**Saccharomyces cerevisiae CYT2, Holocytochrome-c1 synthase [Q00873]**

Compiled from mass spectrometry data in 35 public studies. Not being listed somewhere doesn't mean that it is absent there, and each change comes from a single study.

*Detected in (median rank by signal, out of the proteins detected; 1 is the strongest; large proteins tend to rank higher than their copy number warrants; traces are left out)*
  cultured cells — no. 1900 of 3800 (26 studies, middle half 1500 to 2400)

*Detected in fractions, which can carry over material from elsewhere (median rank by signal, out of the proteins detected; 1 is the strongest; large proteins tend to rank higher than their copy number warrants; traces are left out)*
  cultured cells, mitochondria — no. 550 of 2900 (4 studies, 520 to 710)
  cultured cells, ER membranes, Rtn1 immunoisolation — no. 660 of 2300 (1 study)
  cultured cells, nucleus — no. 840 of 3300 (1 study)
  cultured cells, 3,000 g pellet — no. 970 of 3900 (1 study)

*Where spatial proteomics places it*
  mitochondrion — yeast cells

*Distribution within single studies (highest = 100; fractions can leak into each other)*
  fractions of cultured cells: 3,000 g pellet 100, 1,000 g pellet 77, 6,000 g pellet 36

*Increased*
  wild-type Saccharomyces cerevisiae cells grown in SCD medium; rpn4 deletion vs wild type, both untreated: 2.1× (n=4)
  Saccharomyces cerevisiae cells; ethanol vs glucose as carbon source, wild type: quantified only in WT ethanol (n=4)

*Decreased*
  Saccharomyces cerevisiae cells; 2 h recovery vs YPE growth, wild type: 1.7× (n=3)
  diploid SK1 budding yeast cells; 10 h vs 0 h in sporulation medium: 1.8× (n=3)
  whole-cell homogenate of Saccharomyces cerevisiae (strain SSY122) cells grown in SCD medium; 8 mM DTT (2 h) vs untreated: quantified only in untreated (n=3)
  mitochondria isolated from Saccharomyces cerevisiae YPH499 cells; 37 °C vs 23 °C in wild type: 2.2× (n=4)

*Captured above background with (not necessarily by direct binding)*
  Protein A affinity purifications from Saccharomyces cerevisiae mitochondria; Mic60-PA pull-down vs untagged wild-type control: 8.2× (n=4)
  Psd1-His containing complexes from mitochondria of Saccharomyces cerevisiae; Psd1-His vs untagged wild type: 5.2× (n=4)
  streptavidin pull-downs of biotinylated proteins from isolated mitochondria of Saccharomyces cerevisiae; intermembrane space APEX vs no APEX, wild type: 6× (n=4)

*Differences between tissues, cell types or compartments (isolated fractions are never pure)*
  Saccharomyces cerevisiae cells expressing Elo3 bait grown in SCD complete medium; Elo3-isolated ER membranes vs whole cell lysate: 6.8× higher (n=3)
  Saccharomyces cerevisiae cells expressing Rtn1 bait grown in SCD complete medium; Rtn1-isolated ER membranes vs whole cell lysate: 7× higher (n=3)